== Elongator complex protein 1 (elp1) in Danio rerio ==

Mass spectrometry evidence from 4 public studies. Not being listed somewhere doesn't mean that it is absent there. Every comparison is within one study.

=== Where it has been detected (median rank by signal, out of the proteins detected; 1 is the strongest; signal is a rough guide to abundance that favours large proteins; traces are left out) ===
  liver: no. 2300 of 5200 (1 study)
  sperm: no. 2800 of 4700 (1 study)
  PAC2 cells: no. 3400 of 6400 (1 study)
  embryo: no. 2600 of 3800 (1 study)